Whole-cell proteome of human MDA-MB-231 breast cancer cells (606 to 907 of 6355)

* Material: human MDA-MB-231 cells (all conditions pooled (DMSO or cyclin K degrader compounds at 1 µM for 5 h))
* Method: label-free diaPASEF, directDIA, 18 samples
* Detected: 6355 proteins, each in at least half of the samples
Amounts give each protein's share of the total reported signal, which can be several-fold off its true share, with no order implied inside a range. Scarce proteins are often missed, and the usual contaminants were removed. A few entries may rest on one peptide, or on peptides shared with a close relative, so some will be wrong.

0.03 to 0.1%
Acetyl-CoA acetyltransferase, mitochondrial (ACAT1); Adhesion G protein-coupled receptor E5 (ADGRE5); Adenosine kinase (ADK); Alpha-aminoadipic semialdehyde dehydrogenase (ALDH7A1); 4-trimethylaminobutyraldehyde dehydrogenase (ALDH9A1); Rho guanine nucleotide exchange factor 28 (ARHGEF28); Copper transport protein ATOX1 (ATOX1); Charged multivesicular body protein 4b (CHMP4B); Cytoskeleton-associated protein 4 (CKAP4); Calponin-2 (CNN2); Cold shock domain-containing protein E1 (CSDE1); Casein kinase II subunit beta (CSNK2B); Cathepsin B (CTSB); N(G),N(G)-dimethylarginine dimethylaminohydrolase 1 (DDAH1); Eukaryotic translation initiation factor 3 subunit K (EIF3K); Eukaryotic translation initiation factor 3 subunit M (EIF3M); Eukaryotic translation initiation factor 4E (EIF4E); Elongin-B (ELOB); Echinoderm microtubule-associated protein-like 2 (EML2); Echinoderm microtubule-associated protein-like 4 (EML4); Tissue factor (F3); rRNA 2'-O-methyltransferase fibrillarin (FBL); Far upstream element-binding protein 3 (FUBP3); Glyoxylate reductase/hydroxypyruvate reductase (GRHPR); Gelsolin (GSN).
General transcription factor 3C polypeptide 4 (GTF3C4); Vigilin (HDLBP); Heterogeneous nuclear ribonucleoprotein R (HNRNPR); Heterogeneous nuclear ribonucleoprotein U-like protein 2 (HNRNPUL2); Ras GTPase-activating-like protein IQGAP1 (IQGAP1); Ubiquitin-like protein ISG15 (ISG15); Integrin alpha-3 (ITGA3); Lysine-specific histone demethylase 1A (KDM1A); Lamin-B2 (LMNB2); S-adenosylmethionine synthase isoform type-2 (MAT2A); Methionine aminopeptidase 2 (METAP2); Major vault protein (MVP); Myeloid-derived growth factor (MYDGF); Protein NDRG1 (NDRG1); Negative elongation factor A (NELFA); RNA cytosine C(5)-methyltransferase NSUN2 (NSUN2); Platelet-activating factor acetylhydrolase IB subunit beta (PAFAH1B1); Platelet-activating factor acetylhydrolase IB subunit alpha1 (PAFAH1B3); Prefoldin subunit 2 (PFDN2); Prefoldin subunit 6 (PFDN6); Peptidyl-prolyl cis-trans isomerase NIMA-interacting 1 (PIN1); Ribose-phosphate pyrophosphokinase 1 (PRPS1); Phosphoserine aminotransferase (PSAT1); Proteasome subunit alpha type-2 (PSMA2); Proteasome subunit alpha type-3 (PSMA3).
Proteasome subunit beta type-2 (PSMB2); 26S proteasome regulatory subunit 4 (PSMC1); Proteasome activator complex subunit 2 (PSME2); Ras-related protein Rab-5A (RAB5A); Ran GTPase-activating protein 1 (RANGAP1); RNA-binding protein 3 (RBM3); Reticulocalbin-1 (RCN1); Large ribosomal subunit protein uL29 (RPL35); Small ribosomal subunit protein eS10 (RPS10); Small ribosomal subunit protein eS17 (RPS17); Ribosome-binding protein 1 (RRBP1); SAP domain-containing ribonucleoprotein (SARNP); Serine--tRNA ligase, cytoplasmic (SARS1); Ribosome maturation protein SBDS (SBDS); Adapter SH3BGRL (SH3BGRL); U5 small nuclear ribonucleoprotein 200 kDa helicase (SNRNP200); Sperm protein associated with the nucleus on the X chromosome B1 (SPANXB1); Spectrin beta chain, non-erythrocytic 1 (SPTBN1); Serine/arginine-rich splicing factor 6 (SRSF6); FACT complex subunit SSRP1 (SSRP1); Tax1-binding protein 3 (TAX1BP3); Mitochondrial import inner membrane translocase subunit Tim13 (TIMM13); Ubiquitin-associated protein 2-like (UBAP2L); E3 UFM1-protein ligase 1 (UFL1); Ubiquitin carboxyl-terminal hydrolase 5 (USP5).
Valine--tRNA ligase (VARS1); Vacuolar protein sorting-associated protein 35 (VPS35).

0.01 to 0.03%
Angio-associated migratory cell protein (AAMP); Alanine--tRNA ligase, cytoplasmic (AARS1); ATP-citrate synthase (ACLY); Cytoplasmic aconitate hydratase (ACO1); Cytosolic acyl coenzyme A thioester hydrolase (ACOT7); Long-chain-fatty-acid--CoA ligase 4 (ACSL4); All-trans-retinol dehydrogenase [NAD(+)] ADH7 (ADH7); Adenylosuccinate synthetase isozyme 2 (ADSS2); Activator of 90 kDa heat shock protein ATPase homolog 1 (AHSA1).
Apoptosis-inducing factor 1, mitochondrial (AIFM1); Adenylate kinase isoenzyme 1 (AK1); Aldo-keto reductase family 1 member A1 (AKR1A1); THO complex subunit 4 (ALYREF); Annexin A11 (ANXA11); Annexin A3 (ANXA3); Annexin A7 (ANXA7); AP-2 complex subunit beta (AP2B1); Actin-related protein 2/3 complex subunit 1B (ARPC1B).
Actin-related protein 2/3 complex subunit 5 (ARPC5); Sodium/potassium-transporting ATPase subunit beta-1 (ATP1B1); V-type proton ATPase subunit B, brain isoform (ATP6V1B2); Beta-2-microglobulin (B2M); Barrier-to-autointegration factor (BANF1); RecQ-like DNA helicase BLM (BLM); Transcription factor BTF3 (BTF3); Mitotic checkpoint protein BUB3 (BUB3); BUD13 homolog (BUD13).
Uncharacterized protein C10orf67, mitochondrial (C10orf67); Uncharacterized protein C11orf98 (C11orf98); Multifunctional protein CAD (CAD); Caldesmon (CALD1); Calpain-1 catalytic subunit (CAPN1); Complement decay-accelerating factor (CD55); CD9 antigen (CD9); Cyclin-dependent kinase 4 (CDK4); UMP-CMP kinase (CMPK1).
2',3'-cyclic-nucleotide 3'-phosphodiesterase (CNP); Protein canopy homolog 2 (CNPY2); Coatomer subunit epsilon (COPE); Coatomer subunit gamma-1 (COPG1); Coatomer subunit gamma-2 (COPG2); Coronin-1B (CORO1B); Copine-3 (CPNE3); Casein kinase II subunit alpha (CSNK2A1); CTP synthase 1 (CTPS1).
Cathepsin Z (CTSZ); Cullin-4B (CUL4B); NADH-cytochrome b5 reductase 3 (CYB5R3); DAZ-associated protein 1 (DAZAP1); Drebrin-like protein (DBNL); Dynactin subunit 2 (DCTN2); Dolichyl-diphosphooligosaccharide--protein glycosyltransferase 48 kDa subunit (DDOST); ATP-dependent RNA helicase DDX1 (DDX1); ATP-dependent RNA helicase DDX42 (DDX42).
Probable ATP-dependent RNA helicase DDX6 (DDX6); Desmin (DES); Protein diaphanous homolog 1 (DIAPH1); Death-inducer obliterator 1 (DIDO1); DnaJ homolog subfamily B member 1 (DNAJB1); DnaJ homolog subfamily C member 9 (DNAJC9); Dynamin-2 (DNM2); Thymidylate kinase (DTYMK); Cytoplasmic dynein 1 light intermediate chain 1 (DYNC1LI1).
Dynein light chain 1, cytoplasmic (DYNLL1); Dynein light chain roadblock-type 1 (DYNLRB1); Endothelial differentiation-related factor 1 (EDF1); EF-hand calcium-binding domain-containing protein 5 (EFCAB5); Eukaryotic translation initiation factor 3 subunit D (EIF3D); Eukaryotic translation initiation factor 3 subunit E (EIF3E); Eukaryotic translation initiation factor 3 subunit J (EIF3J); Eukaryotic initiation factor 4A-III (EIF4A3); Eukaryotic translation initiation factor 4 gamma 2 (EIF4G2).
Elongin-C (ELOC); Endoplasmic reticulum resident protein 44 (ERP44); S-formylglutathione hydrolase (ESD); Eukaryotic peptide chain release factor subunit 1 (ETF1); Electron transfer flavoprotein subunit alpha, mitochondrial (ETFA); Farnesyl pyrophosphate synthase (FDPS); Peptidyl-prolyl cis-trans isomerase FKBP2 (FKBP2); Peptidyl-prolyl cis-trans isomerase FKBP3 (FKBP3); Fascin (FSCN1).
Far upstream element-binding protein 1 (FUBP1); 1,4-alpha-glucan-branching enzyme (GBE1); Glyoxalase domain-containing protein 4 (GLOD4); Glia maturation factor beta (GMFB); GMP synthase [glutamine-hydrolyzing] (GMPS); Guanine nucleotide-binding protein G(i) subunit alpha-2 (GNAI2); Guanine nucleotide-binding protein G(I)/G(S)/G(T) subunit beta-1 (GNB1); Aspartate aminotransferase, mitochondrial (GOT2); Glutathione synthetase (GSS).
General transcription factor IIF subunit 1 (GTF2F1); Histone H1.2 (H1-2); Histone H3.2 (H3C15); Hepatoma-derived growth factor-related protein 2 (HDGFL2); Beta-hexosaminidase subunit beta (HEXB); Hexokinase-2 (HK2); Signal peptide peptidase (HM13); Heterogeneous nuclear ribonucleoprotein H2 (HNRNPH2); Heterogeneous nuclear ribonucleoprotein U-like protein 1 (HNRNPUL1).
Estradiol 17-beta-dehydrogenase 11 (HSD17B11); Heat shock 70 kDa protein 4L (HSPA4L); Hydrocephalus-inducing protein homolog (HYDIN); Isoleucine--tRNA ligase, cytoplasmic (IARS1); Inhibitor of nuclear factor kappa-B kinase-interacting protein (IKBIP); Integrin alpha-2 (ITGA2); Importin subunit alpha-7 (KPNA6); Galectin-3 (LGALS3); Lon protease homolog, mitochondrial (LONP1).
Leucine-rich repeat flightless-interacting protein 1 (LRRFIP1); Putative RNA-binding protein Luc7-like 1 (LUC7L); Mitotic spindle assembly checkpoint protein MAD2A (MAD2L1); Microtubule-associated protein 1B (MAP1B); DNA replication licensing factor MCM3 (MCM3); DNA replication licensing factor MCM4 (MCM4); DNA replication licensing factor MCM5 (MCM5); Malignant T-cell-amplified sequence 1 (MCTS1); Large ribosomal subunit protein bL12m (MRPL12).
Metallothionein-1A (MT1A); Metallothionein-1E (MT1E); Myoferlin (MYOF); Nuclear autoantigenic sperm protein (NASP); Neutral cholesterol ester hydrolase 1 (NCEH1); Ubiquitin-like protein NEDD8 (NEDD8); Omega-amidase NIT2 (NIT2); Nucleolar and coiled-body phosphoprotein 1 (NOLC1); Cytosolic 5'-nucleotidase 3A (NT5C3A).
Nuclear mitotic apparatus protein 1 (NUMA1); Nuclear transport factor 2 (NUTF2); Opioid growth factor receptor (OGFR); Olfactory receptor 1M1 (OR1M1); Ubiquitin thioesterase OTUB1 (OTUB1); Serine/threonine-protein kinase OSR1 (OXSR1); Protein kinase C and casein kinase substrate in neurons protein 2 (PACSIN2); Protein PBDC1 (PBDC1); PDZ and LIM domain protein 7 (PDLIM7).
Membrane-associated progesterone receptor component 1 (PGRMC1); Phosphatidylinositol-binding clathrin assembly protein (PICALM); Protein phosphatase methylesterase 1 (PPME1); Serine/threonine-protein phosphatase 2A 65 kDa regulatory subunit A beta isoform (PPP2R1B); Serine/threonine-protein phosphatase 2A 56 kDa regulatory subunit delta isoform (PPP2R5D); Peroxiredoxin-4 (PRDX4); Proteasome subunit beta type-4 (PSMB4); Proteasome subunit beta type-5 (PSMB5); Proteasome subunit beta type-6 (PSMB6).
26S proteasome regulatory subunit 6B (PSMC4); 26S proteasome regulatory subunit 8 (PSMC5); 26S proteasome non-ATPase regulatory subunit 1 (PSMD1); 26S proteasome non-ATPase regulatory subunit 2 (PSMD2); Paraspeckle component 1 (PSPC1); Parathymosin (PTMS); Tyrosine-protein phosphatase non-receptor type 23 (PTPN23); Ras-related protein Rab-14 (RAB14); Ras-related protein Rab-18 (RAB18).
Ras-related protein Rab-2A (RAB2A); Ras-related protein Rab-6A (RAB6A); Ras-related protein Rab-7a (RAB7A); Ras-related C3 botulinum toxin substrate 2 (RAC2); Ran-binding protein 3 (RANBP3); Ras-related protein Rap-1b (RAP1B); Histone-binding protein RBBP7 (RBBP7); RNA-binding protein 14 (RBM14); Regulator of chromosome condensation (RCC1).
Transcription factor p65 (RELA); Telomere-associated protein RIF1 (RIF1); Replication protein A 70 kDa DNA-binding subunit (RPA1); Large ribosomal subunit protein eL34 (RPL34); Large ribosomal subunit protein eL33 (RPL35A); Dolichyl-diphosphooligosaccharide--protein glycosyltransferase subunit 1 (RPN1); RNA-splicing ligase RtcB homolog (RTCB); Protein S100-A16 (S100A16); SUMO-activating enzyme subunit 1 (SAE1).
Sterol carrier protein 2 (SCP2); Secernin-1 (SCRN1); Vesicle-trafficking protein SEC22b (SEC22B); Leukocyte elastase inhibitor (SERPINB1); Serpin B8 (SERPINB8); Serpin B9 (SERPINB9); Splicing factor 3A subunit 3 (SF3A3); Sideroflexin-1 (SFXN1); SH2 domain-containing protein 4A (SH2D4A).
Endophilin-A2 (SH3GL1); Paired amphipathic helix protein Sin3a (SIN3A); S-phase kinase-associated protein 1 (SKP1); Neutral amino acid transporter B(0) (SLC1A5); Mitochondrial glutamate carrier 1 (SLC25A22); Structural maintenance of chromosomes protein 1A (SMC1A); U1 small nuclear ribonucleoprotein A (SNRPA); Sorting nexin-6 (SNX6); Sperm protein associated with the nucleus on the X chromosome D (SPANXD/SPANXC).
Spectrin alpha chain, non-erythrocytic 1 (SPTAN1); Sequestosome-1 (SQSTM1); Serine/arginine-rich splicing factor 9 (SRSF9); Translocon-associated protein subunit delta (SSR4); Inactive C-alpha-formylglycine-generating enzyme 2 (SUMF2); TAR DNA-binding protein 43 (TARDBP); TBC1 domain family member 2A (TBC1D2); Thyroid hormone receptor-associated protein 3 (THRAP3); Nucleolysin TIAR (TIAL1).
Transmembrane 9 superfamily member 2 (TM9SF2); Transmembrane 9 superfamily member 3 (TM9SF3); Transmembrane emp24 domain-containing protein 10 (TMED10); Transmembrane emp24 domain-containing protein 9 (TMED9); Tropomodulin-3 (TMOD3); Mitochondrial import receptor subunit TOM34 (TOMM34); DNA topoisomerase 2-alpha (TOP2A); Transformer-2 protein homolog alpha (TRA2A); Triple functional domain protein (TRIO).
Thyroid receptor-interacting protein 11 (TRIP11); Multifunctional methyltransferase subunit TRM112-like protein (TRMT112); Twinfilin-1 (TWF1); Thioredoxin reductase 1, cytoplasmic (TXNRD1); Splicing factor U2AF 35 kDa subunit (U2AF1); Ubiquitin-like modifier-activating enzyme 6 (UBA6); Ubiquitin-conjugating enzyme E2 D3 (UBE2D3); Ubiquitin-conjugating enzyme E2 E2 (UBE2E2); Ubiquitin-conjugating enzyme E2 K (UBE2K).
E3 ubiquitin-protein ligase UHRF1 (UHRF1); Cytochrome b-c1 complex subunit 2, mitochondrial (UQCRC2); Ubiquitin carboxyl-terminal hydrolase 14 (USP14); Vesicle-associated membrane protein-associated protein B/C (VAPB); Synaptic vesicle membrane protein VAT-1 homolog (VAT1); Vacuolar protein sorting-associated protein 26A (VPS26A); 5'-3' exoribonuclease 2 (XRN2); Zinc finger protein 185 (ZNF185); Zyxin (ZYX).